== Chlamydomonas reinhardtii CHLRE_10g434400v5 – PF6 protein ==

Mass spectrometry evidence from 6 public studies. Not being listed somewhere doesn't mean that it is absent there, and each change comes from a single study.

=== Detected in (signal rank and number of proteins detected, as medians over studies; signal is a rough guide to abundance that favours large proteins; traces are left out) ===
cultured cells [no. 2300 of 6200 (4 studies, 1800 to 2400)]

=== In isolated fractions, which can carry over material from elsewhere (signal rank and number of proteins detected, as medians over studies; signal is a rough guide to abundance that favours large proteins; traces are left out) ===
cultured cells, cilia [no. 26 of 820 (1 study)]
cilia [no. 170 of 1100 (1 study)]